Proteome of human HCT116 colorectal cancer cells transfected with a negative-control microRNA mimic [1-535 of 2679]

HCT116 is a human colorectal carcinoma line that is microsatellite-unstable and carries wild-type p53. These cells received a synthetic mimic of cel-miR-39-3p, a Caenorhabditis elegans microRNA with no known human targets. It serves as a transfection control for experiments that restore the tumour-suppressive microRNAs miR-195-5p and miR-497-5p. Whole-cell lysates were taken 48 hours after transfection and analysed by label-free gel-based LC-MS/MS.

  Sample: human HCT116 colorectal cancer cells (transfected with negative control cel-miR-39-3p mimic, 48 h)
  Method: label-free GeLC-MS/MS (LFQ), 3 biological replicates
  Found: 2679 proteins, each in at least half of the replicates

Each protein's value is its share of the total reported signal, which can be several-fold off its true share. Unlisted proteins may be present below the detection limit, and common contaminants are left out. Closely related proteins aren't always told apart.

1. ACTB/ACTG2 [P60709]  5.2%
2. HSP90AA1/HSP90AA2P/HSP90AA5P/… [P07900]  3.3%
3. EEF1A1/EEF1A1P5 [P68104]  2.4%
4. HSP90AB1/HSP90AB3P [P08238]  2.2%
5. HSPA8 [P11142]  1.8%
6. GAPDH/GAPDHS [P04406]  1.8%
7. ENO1 [P06733]  1.6%
8. TUBA1B/TUBAL3/TUBA4B [P68363]  1.2%
9. H4C1 [P62805]  1.2%
10. HSPD1 [P10809]  1.2%
11. TUBB4B [P68371]  1.1%
12. H2AC20/H2AC18/H2AC14/… [Q16777]  1.1%
13. PKM [P14618]  1.1%
14. EEF2 [P13639]  1.1%
15. VIM [P08670]  0.96%
16. FASN [P49327]  0.79%
17. PRDX1 [Q06830]  0.72%
18. ALDOA/ALDOB [P04075]  0.71%
19. HSPA1B/HSPA1A [P0DMV9]  0.67%
20. TPI1 [P60174]  0.67%
21. H2BC14 [Q99879]  0.66%
22. NCL [P19338]  0.59%
23. LDHA/LDHC [P00338]  0.57%
24. HSPA5 [P11021]  0.54%
25. LDHB [P07195]  0.53%
26. H1-4/H1-1/H1-6 [P10412]  0.53%
27. HNRNPA1/HNRNPA1L2 [P09651]  0.51%
28. PPIA/PPIAL4C/PPIAL4A/… [P62937]  0.49%
29. HNRNPA2B1 [P22626]  0.48%
30. H3C15 [Q71DI3]  0.45%
31. LMNA [P02545]  0.42%
32. HNRNPK [P61978]  0.4%
33. EIF4A1 [P60842]  0.4%
34. CCT8 [P50990]  0.39%
35. MYH9/ACIN1/MYH8/… [P35579]  0.38%
36. HMGB1/HMGB1P1 [P09429]  0.38%
37. KRT8/GFAP [P05787]  0.38%
38. NME2/NME2P1 [P22392]  0.37%
39. NPM1 [P06748]  0.37%
40. CCT2 [P78371]  0.37%
41. CCT3 [P49368]  0.37%
42. HNRNPU [Q00839]  0.36%
43. RPL4 [P36578]  0.35%
44. ACTN4 [O43707]  0.35%
45. ATP5F1A [P25705]  0.34%
46. STIP1 [P31948]  0.34%
47. P4HB [P07237]  0.34%
48. TCP1 [P17987]  0.34%
49. ANXA2/ANXA2P2 [P07355]  0.32%
50. TUBB/TUBB8B [P07437]  0.32%
51. PGK1 [P00558]  0.32%
52. CLTC [Q00610]  0.31%
53. YWHAZ [P63104]  0.31%
54. EEF1G [P26641]  0.31%
55. CCT5 [P48643]  0.3%
56. ATP5F1B [P06576]  0.3%
57. PLEC [Q15149]  0.3%
58. PDIA3 [P30101]  0.3%
59. FLNA [P21333]  0.3%
60. HSPA9 [P38646]  0.3%
61. RPS27A/UBA52/UBB/… [P62979]  0.29%
62. CCT7 [Q99832]  0.29%
63. CCT4 [P50991]  0.28%
64. DDX5 [P17844]  0.28%
65. PABPC1/PABPC3/PABPC1L/… [P11940]  0.28%
66. XRCC6 [P12956]  0.27%
67. HSPB1 [P04792]  0.27%
68. HSP90B1/HSP90B2P [P14625]  0.26%
69. RPS3A [P61247]  0.26%
70. YWHAE [P62258]  0.26%
71. CCT6A [P40227]  0.26%
72. MSN [P26038]  0.25%
73. RPSA [P08865]  0.25%
74. EZR [P15311]  0.24%
75. RPL6 [Q02878]  0.24%
76. ANXA1 [P04083]  0.24%
77. KRT18/KRT35 [P05783]  0.24%
78. CALR [P27797]  0.24%
79. HNRNPH1 [P31943]  0.23%
80. XRCC5 [P13010]  0.23%
81. MDH2 [P40926]  0.22%
82. HNRNPM [P52272]  0.22%
83. TKT [P29401]  0.22%
84. CFL1 [P23528]  0.22%
85. SFPQ [P23246]  0.21%
86. ILF3 [Q12906]  0.21%
87. RPS3 [P23396]  0.2%
88. HNRNPC [P07910]  0.2%
89. PGAM1/PGAM4/PGAM2 [P18669]  0.2%
90. FKBP4 [Q02790]  0.2%
91. RAN [P62826]  0.2%
92. HNRNPA3 [P51991]  0.2%
93. RPL7A [P62424]  0.19%
94. CSE1L [P55060]  0.19%
95. SYNCRIP [O60506]  0.19%
96. RPS4X/RPS4Y2 [P62701]  0.19%
97. RPL10A [P62906]  0.18%
98. IMPDH2 [P12268]  0.18%
99. FLNB [O75369]  0.18%
100. RPL3/RPL3L [P39023]  0.18%
101. PRKDC [P78527]  0.18%
102. FSCN1 [Q16658]  0.17%
103. RPL7 [P18124]  0.17%
104. AHCY [P23526]  0.17%
105. PA2G4 [Q9UQ80]  0.17%
106. DYNC1H1 [Q14204]  0.17%
107. PHB2 [Q99623]  0.17%
108. SLC25A5/SLC25A31 [P05141]  0.16%
109. TUFM [P49411]  0.16%
110. VCP [P55072]  0.16%
111. HSP90AB2P [Q58FF8]  0.16%
112. GPI [P06744]  0.16%
113. HSPA4 [P34932]  0.16%
114. NONO [Q15233]  0.16%
115. PFN1 [P07737]  0.16%
116. LMNB1 [P20700]  0.16%
117. KPNB1 [Q14974]  0.16%
118. DHX9 [Q08211]  0.16%
119. PDIA4 [P13667]  0.16%
120. LRPPRC [P42704]  0.15%
121. RPL5 [P46777]  0.15%
122. UBA1 [P22314]  0.15%
123. DDX21 [Q9NR30]  0.15%
124. RPL13 [P26373]  0.15%
125. HNRNPD [Q14103]  0.14%
126. PSMD2 [Q13200]  0.14%
127. PHB1 [P35232]  0.14%
128. YBX1 [P67809]  0.14%
129. EIF5A/EIF5AL1 [P63241]  0.14%
130. FABP5/FABP5P3 [Q01469]  0.14%
131. DDX39B [Q13838]  0.14%
132. PAICS [P22234]  0.14%
133. RPS13 [P62277]  0.13%
134. RPS2 [P15880]  0.13%
135. SERPINH1 [P50454]  0.13%
136. RPS19 [P39019]  0.13%
137. RPLP2 [P05387]  0.13%
138. GANAB [Q14697]  0.13%
139. HNRNPL [P14866]  0.13%
140. RPS8 [P62241]  0.13%
141. EIF4G1 [Q04637]  0.13%
142. ACLY [P53396]  0.13%
143. TPM3 [P06753]  0.13%
144. EEF1D [P29692]  0.13%
145. GSTP1 [P09211]  0.12%
146. KHSRP [Q92945]  0.12%
147. DDX3X/DDX4 [O00571]  0.12%
148. EPRS1 [P07814]  0.12%
149. HSPE1 [P61604]  0.12%
150. MATR3 [P43243]  0.12%
151. EIF3A [Q14152]  0.11%
152. PTBP1 [P26599]  0.11%
153. RACK1 [P63244]  0.11%
154. RPL12 [P30050]  0.11%
155. RUVBL2 [Q9Y230]  0.11%
156. RPS18 [P62269]  0.11%
157. ANXA5 [P08758]  0.11%
158. TRIM28 [Q13263]  0.11%
159. LGALS1 [P09382]  0.11%
160. AHNAK [Q09666]  0.11%
161. EIF4A3 [P38919]  0.11%
162. TPM4 [P67936]  0.11%
163. RPL17 [P18621]  0.11%
164. PARP1 [P09874]  0.11%
165. NUDC [Q9Y266]  0.1%
166. PYGL [P06737]  0.1%
167. SERBP1 [Q8NC51]  0.1%
168. CLIC1 [O00299]  0.1%
169. PCBP1/PCBP4 [Q15365]  0.1%
170. RPS11 [P62280]  0.1%
171. PRDX6 [P30041]  0.1%
172. PSMD11 [O00231]  0.099%
173. HMGB2 [P26583]  0.097%
174. RPL8 [P62917]  0.097%
175. SPTBN1 [Q01082]  0.097%
176. TLN1 [Q9Y490]  0.097%
177. TFRC [P02786]  0.095%
178. RPS9 [P46781]  0.095%
179. RPL23A [P62750]  0.094%
180. DHX15 [O43143]  0.094%
181. RBMX/RBMXL2/RBMXL3 [P38159]  0.092%
182. PPIB [P23284]  0.092%
183. RPN1 [P04843]  0.092%
184. PGD [P52209]  0.092%
185. RPS20 [P60866]  0.092%
186. PEBP1 [P30086]  0.092%
187. RPS12 [P25398]  0.091%
188. CACYBP [Q9HB71]  0.091%
189. VDAC1 [P21796]  0.091%
190. KPNA2 [P52292]  0.09%
191. GART [P22102]  0.09%
192. ARHGDIA [P52565]  0.09%
193. RPS14 [P62263]  0.09%
194. ATIC [P31939]  0.089%
195. RUVBL1 [Q9Y265]  0.089%
196. SPTAN1 [Q13813]  0.089%
197. PPA1 [Q15181]  0.088%
198. ST13/ST13P5/ST13P4 [P50502]  0.088%
199. SNRNP200 [O75643]  0.088%
200. PDCD6IP [Q8WUM4]  0.088%
201. SHMT2 [P34897]  0.087%
202. RPLP0/RPLP0P6 [P05388]  0.087%
203. TOP1/TOP1MT [P11387]  0.086%
204. TRAP1 [Q12931]  0.086%
205. PSMC4 [P43686]  0.086%
206. DARS1 [P14868]  0.085%
207. RPS6 [P62753]  0.085%
208. VDAC2 [P45880]  0.085%
209. G3BP1 [Q13283]  0.085%
210. ILF2 [Q12905]  0.084%
211. WDR1 [O75083]  0.084%
212. SUPT16H [Q9Y5B9]  0.084%
213. RPL27 [P61353]  0.084%
214. SOD1 [P00441]  0.084%
215. GDI2 [P50395]  0.083%
216. PFKP [Q01813]  0.083%
217. PPP2R1A [P30153]  0.083%
218. SF3B2 [Q13435]  0.083%
219. H2BC21 [Q16778]  0.083%
220. GOT2 [P00505]  0.082%
221. PSMC2 [P35998]  0.081%
222. ANXA6 [P08133]  0.08%
223. SF3B1 [O75533]  0.08%
224. NASP [P49321]  0.08%
225. IQGAP1 [P46940]  0.079%
226. MDH1 [P40925]  0.079%
227. RPS16 [P62249]  0.079%
228. EEF1B2 [P24534]  0.079%
229. PCNA [P12004]  0.078%
230. EIF3C/EIF3CL [Q99613]  0.078%
231. DDB1 [Q16531]  0.077%
232. RPS25 [P62851]  0.077%
233. PARK7 [Q99497]  0.077%
234. H1-2 [P16403]  0.077%
235. PRDX3 [P30048]  0.077%
236. LRRC59 [Q96AG4]  0.076%
237. CHORDC1 [Q9UHD1]  0.076%
238. EIF2S1 [P05198]  0.075%
239. CANX [P27824]  0.075%
240. SET/SETSIP [Q01105]  0.073%
241. MKI67 [P46013]  0.073%
242. PRDX2 [P32119]  0.073%
243. RPL11 [P62913]  0.073%
244. PRMT1/PRMT8 [Q99873]  0.073%
245. ACTN1/ACTN3 [P12814]  0.072%
246. HNRNPR [O43390]  0.071%
247. LMNB2 [Q03252]  0.07%
248. LTA4H [P09960]  0.07%
249. PRPF8 [Q6P2Q9]  0.069%
250. PSMA1 [P25786]  0.069%
251. SSRP1 [Q08945]  0.069%
252. RSL1D1 [O76021]  0.069%
253. SF3B3 [Q15393]  0.068%
254. PSMC1 [P62191]  0.068%
255. H2AZ2/H2AZ1 [Q71UI9]  0.068%
256. HNRNPF [P52597]  0.068%
257. CAP1/CAP2 [Q01518]  0.067%
258. YWHAQ [P27348]  0.067%
259. KIF5B/KIF5C [P33176]  0.066%
260. HNRNPAB [Q99729]  0.065%
261. PSMD1 [Q99460]  0.065%
262. CAD/CPS1 [P27708]  0.065%
263. TALDO1 [P37837]  0.064%
264. PSMA7/PSMA8 [O14818]  0.064%
265. CAND1/CAND2 [Q86VP6]  0.064%
266. PRPF19 [Q9UMS4]  0.063%
267. APEX1 [P27695]  0.063%
268. USP5 [P45974]  0.063%
269. CS [O75390]  0.062%
270. ABCE1 [P61221]  0.062%
271. NAA15 [Q9BXJ9]  0.062%
272. FUBP1 [Q96AE4]  0.062%
273. FBL [P22087]  0.062%
274. ALYREF [Q86V81]  0.062%
275. RPL10/RPL10L [P27635]  0.062%
276. EIF2S3/EIF2S3B [P41091]  0.062%
277. MCM7 [P33993]  0.062%
278. RCC2 [Q9P258]  0.061%
279. RARS1 [P54136]  0.061%
280. OLA1 [Q9NTK5]  0.061%
281. ALDH18A1 [P54886]  0.061%
282. DNAJA1 [P31689]  0.061%
283. RPL13A/RPL13AP3 [P40429]  0.061%
284. IARS1 [P41252]  0.061%
285. MTHFD1 [P11586]  0.061%
286. RPL18 [Q07020]  0.061%
287. PSMD3 [O43242]  0.061%
288. PCBP2/PCBP3 [Q15366]  0.061%
289. VARS1 [P26640]  0.06%
290. RPS5 [P46782]  0.06%
291. GLUD1/GLUD2 [P00367]  0.059%
292. SRSF1 [Q07955]  0.059%
293. IPO5 [O00410]  0.059%
294. RPL35 [P42766]  0.059%
295. RPS7 [P62081]  0.059%
296. PPP1CA [P62136]  0.058%
297. AHSA1 [O95433]  0.058%
298. G6PD [P11413]  0.058%
299. MAT2A/MAT1A [P31153]  0.057%
300. YWHAB [P31946]  0.057%
301. FUS [P35637]  0.057%
302. PTGES3 [Q15185]  0.057%
303. RPL27A [P46776]  0.057%
304. MCM3 [P25205]  0.056%
305. MIF [P14174]  0.056%
306. IMMT [Q16891]  0.056%
307. DBN1 [Q16643]  0.056%
308. SF3A1 [Q15459]  0.056%
309. PSMC5 [P62195]  0.055%
310. MCM6 [Q14566]  0.055%
311. EIF4B [P23588]  0.055%
312. KARS1 [Q15046]  0.055%
313. RPL21 [P46778]  0.055%
314. SND1 [Q7KZF4]  0.055%
315. CKB [P12277]  0.055%
316. RPL29 [P47914]  0.055%
317. PDLIM5 [Q96HC4]  0.054%
318. EFTUD2 [Q15029]  0.054%
319. RANBP1 [P43487]  0.054%
320. NPEPPS/NPEPPSL1 [P55786]  0.054%
321. RPL9 [P32969]  0.053%
322. NACA [Q13765]  0.053%
323. TMPO [P42166]  0.053%
324. YARS1 [P54577]  0.053%
325. GARS1 [P41250]  0.052%
326. ATP1A1/ATP1A3/ATP1A2/… [P05023]  0.052%
327. EIF3B [P55884]  0.052%
328. NOP58 [Q9Y2X3]  0.052%
329. GMPS [P49915]  0.052%
330. SNRNP70 [P08621]  0.051%
331. TUBB8 [Q3ZCM7]  0.051%
332. NAP1L1 [P55209]  0.051%
333. RPS10/RPS10P5 [P46783]  0.051%
334. KHDRBS1/KHDRBS2 [Q07666]  0.051%
335. UQCRC1 [P31930]  0.051%
336. MAPRE1 [Q15691]  0.051%
337. SMARCA5 [O60264]  0.051%
338. NOLC1 [Q14978]  0.05%
339. MCM4 [P33991]  0.05%
340. NOP56 [O00567]  0.05%
341. CALM3/CALM2/CALM1 [P0DP25]  0.049%
342. TXNDC5 [Q8NBS9]  0.049%
343. RBBP7 [Q16576]  0.049%
344. EIF3D [O15371]  0.049%
345. COPA [P53621]  0.049%
346. H2AC6/H2AC25/H2AC4/… [Q93077]  0.049%
347. ANP32A/ANP32D/ANP32CP [P39687]  0.049%
348. ACAT1 [P24752]  0.049%
349. RPS27 [P42677]  0.048%
350. DCAF1 [Q9Y4B6]  0.048%
351. HYOU1/TEX15 [Q9Y4L1]  0.048%
352. SSB [P05455]  0.048%
353. MAP4 [P27816]  0.048%
354. CSDE1 [O75534]  0.048%
355. SRSF3 [P84103]  0.048%
356. RCC1 [P18754]  0.048%
357. CSNK2A1/CSNK2A3 [P68400]  0.047%
358. RPL26 [P61254]  0.047%
359. CAPZA1 [P52907]  0.047%
360. QARS1 [P47897]  0.047%
361. CPOX [P36551]  0.047%
362. TPR [P12270]  0.047%
363. EIF3L [Q9Y262]  0.047%
364. BSG [P35613]  0.047%
365. CDK1 [P06493]  0.047%
366. FARSB [Q9NSD9]  0.047%
367. SLC25A3 [Q00325]  0.047%
368. XRN2 [Q9H0D6]  0.047%
369. PSMA5 [P28066]  0.047%
370. RBM14 [Q96PK6]  0.047%
371. RPS15A [P62244]  0.046%
372. FEN1 [P39748]  0.046%
373. AKR1B1/AKR1B15 [P15121]  0.046%
374. UQCRC2 [P22695]  0.046%
375. CBX3 [Q13185]  0.046%
376. MYL6/MYL6B [P60660]  0.045%
377. PFAS [O15067]  0.045%
378. HDLBP [Q00341]  0.045%
379. RPL23 [P62829]  0.045%
380. HINT1 [P49773]  0.045%
381. YWHAG [P61981]  0.044%
382. PUF60 [Q9UHX1]  0.044%
383. GSPT1 [P15170]  0.044%
384. RBBP4 [Q09028]  0.044%
385. MCM2 [P49736]  0.044%
386. GLO1 [Q04760]  0.044%
387. HNRNPA0 [Q13151]  0.044%
388. LAP3 [P28838]  0.044%
389. SRSF7 [Q16629]  0.043%
390. GSTO1 [P78417]  0.043%
391. HADHA [P40939]  0.043%
392. NAP1L4 [Q99733]  0.043%
393. TPT1/TPT1P8 [P13693]  0.043%
394. GOT1 [P17174]  0.043%
395. HNRNPDL [O14979]  0.043%
396. PSMD6 [Q15008]  0.043%
397. YWHAH [Q04917]  0.043%
398. XPO1 [O14980]  0.043%
399. RPL36 [Q9Y3U8]  0.043%
400. MACROH2A1 [O75367]  0.042%
401. UPF1 [Q92900]  0.042%
402. AARS1 [P49588]  0.042%
403. SLC3A2 [P08195]  0.042%
404. TARS1 [P26639]  0.042%
405. PDIA6 [Q15084]  0.042%
406. TNPO1 [Q92973]  0.042%
407. THRAP3 [Q9Y2W1]  0.041%
408. PTMA [P06454]  0.041%
409. RPL15 [P61313]  0.041%
410. COPB1 [P53618]  0.041%
411. RPS17 [P08708]  0.041%
412. ATP2A2/ATP2A1/ATP2A3 [P16615]  0.041%
413. PSMA6 [P60900]  0.04%
414. CYB5B [O43169]  0.04%
415. GCN1 [Q92616]  0.04%
416. RPL30 [P62888]  0.04%
417. DDX1 [Q92499]  0.04%
418. PSMD7 [P51665]  0.04%
419. COX4I1 [P13073]  0.04%
420. ACOT7 [O00154]  0.039%
421. SRRM2 [Q9UQ35]  0.039%
422. PSMB5 [P28074]  0.039%
423. DDX17 [Q92841]  0.039%
424. ELAVL1/ELAVL2/ELAVL4 [Q15717]  0.039%
425. NOP2 [P46087]  0.039%
426. HSD17B4 [P51659]  0.039%
427. EIF4G2 [P78344]  0.038%
428. DDOST [P39656]  0.038%
429. PSMA3 [P25788]  0.038%
430. ATAD3A/ATAD3B [Q9NVI7]  0.038%
431. PLIN3 [O60664]  0.038%
432. EIF5B [O60841]  0.038%
433. RAB7A [P51149]  0.038%
434. PRPS1 [P60891]  0.038%
435. RAC1 [P63000]  0.038%
436. RPL19 [P84098]  0.038%
437. HDGF [P51858]  0.037%
438. HARS1 [P12081]  0.037%
439. NAMPT [P43490]  0.037%
440. EIF3I [Q13347]  0.037%
441. SAFB [Q15424]  0.037%
442. CPNE3/CPNE8/CPNE5/… [O75131]  0.037%
443. DNAJB1 [P25685]  0.037%
444. AIMP1 [Q12904]  0.037%
445. DDX6 [P26196]  0.036%
446. RHOA [P61586]  0.036%
447. COPB2 [P35606]  0.036%
448. PSMD13 [Q9UNM6]  0.036%
449. MCM5 [P33992]  0.036%
450. NARS1 [O43776]  0.036%
451. PSMA4 [P25789]  0.036%
452. EEF1A2 [Q05639]  0.036%
453. TXN [P10599]  0.036%
454. HNRNPH3 [P31942]  0.036%
455. PSMD12 [O00232]  0.036%
456. PAK2 [Q13177]  0.036%
457. MAGEB2/MAGEB4/MAGEB10/… [O15479]  0.036%
458. PSAT1 [Q9Y617]  0.036%
459. PPM1G [O15355]  0.036%
460. EWSR1 [Q01844]  0.036%
461. RAB1B/RAB1C/RAB15 [Q9H0U4]  0.036%
462. CHD4/CHD5/CHD3 [Q14839]  0.035%
463. RPL38 [P63173]  0.035%
464. ACTR3/ACTR3B/ACTR3C [P61158]  0.035%
465. DNMT1 [P26358]  0.035%
466. SORD [Q00796]  0.035%
467. CDC37 [Q16543]  0.035%
468. CCAR2 [Q8N163]  0.034%
469. RANBP2 [P49792]  0.034%
470. SRSF6 [Q13247]  0.034%
471. EIF3E [P60228]  0.034%
472. SEPTIN9 [Q9UHD8]  0.034%
473. LARS1 [Q9P2J5]  0.034%
474. RPN2 [P04844]  0.034%
475. RTN4 [Q9NQC3]  0.034%
476. CAPZB [P47756]  0.034%
477. ADH5 [P11766]  0.033%
478. HMGA1 [P17096]  0.033%
479. PSMB1 [P20618]  0.033%
480. SNRPD2 [P62316]  0.033%
481. RTCB [Q9Y3I0]  0.033%
482. TUBA1C [Q9BQE3]  0.033%
483. METAP2 [P50579]  0.033%
484. TUBB3 [Q13509]  0.033%
485. DDX46 [Q7L014]  0.033%
486. PPID [Q08752]  0.033%
487. HLA-A [P04439]  0.033%
488. CKAP5 [Q14008]  0.032%
489. DPYSL2 [Q16555]  0.032%
490. U2SURP [O15042]  0.032%
491. BCLAF1 [Q9NYF8]  0.032%
492. RPL24 [P83731]  0.032%
493. LUC7L2 [Q9Y383]  0.032%
494. EIF4H [Q15056]  0.032%
495. DDX42 [Q86XP3]  0.032%
496. ETFB [P38117]  0.032%
497. PABPC4/PABPC4L [Q13310]  0.032%
498. AKAP12 [Q02952]  0.032%
499. NSFL1C [Q9UNZ2]  0.032%
500. ARF1/ARF3 [P84077]  0.032%
501. GTF2I/GTF2IRD2/GTF2IRD2B [P78347]  0.032%
502. TBCA [O75347]  0.031%
503. G3BP2 [Q9UN86]  0.031%
504. RPL32 [P62910]  0.031%
505. OAT [P04181]  0.031%
506. SF3A3 [Q12874]  0.031%
507. IDH1 [O75874]  0.031%
508. BUB3 [O43684]  0.031%
509. NUDT5 [Q9UKK9]  0.031%
510. RPL14 [P50914]  0.031%
511. ERH [P84090]  0.031%
512. RAB11B/RAB11A [Q15907]  0.031%
513. PFKM [P08237]  0.031%
514. EIF3H [O15372]  0.031%
515. STRAP [Q9Y3F4]  0.031%
516. WARS1 [P23381]  0.03%
517. SNRPB/SNRPN [P14678]  0.03%
518. HP1BP3 [Q5SSJ5]  0.03%
519. RPL31 [P62899]  0.03%
520. API5 [Q9BZZ5]  0.03%
521. GRPEL1 [Q9HAV7]  0.03%
522. ATP5PO [P48047]  0.03%
523. NQO1 [P15559]  0.03%
524. NSF [P46459]  0.03%
525. CAPRIN1 [Q14444]  0.03%
526. CLUH/PCDHAC2 [O75153]  0.03%
527. UGDH [O60701]  0.03%
528. PLS3 [P13797]  0.03%
529. GSR [P00390]  0.03%
530. ARCN1 [P48444]  0.029%
531. UBE2N/UBE2NL [P61088]  0.029%
532. COPG1 [Q9Y678]  0.029%
533. CKAP4 [Q07065]  0.029%
534. EIF3F [O00303]  0.029%
535. PRKCSH [P14314]  0.028%

The top of the list is cytoplasmic actin, HSP90, elongation factors, glycolytic enzymes and histones, as expected for proliferating cultured cells. Vimentin ranks well above keratin 8 in this line.